# Cer 18:0;O2/18:2

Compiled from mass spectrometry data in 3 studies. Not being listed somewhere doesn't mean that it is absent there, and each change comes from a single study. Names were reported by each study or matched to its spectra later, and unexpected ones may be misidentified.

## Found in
  bone (Homo sapiens)  1 study
  liver (Mus musculus)  1 study
  liver tumor (Mus musculus)  1 study

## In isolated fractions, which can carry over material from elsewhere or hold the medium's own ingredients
  SH-SY5Y cells, endolysosomes (Homo sapiens)  1 study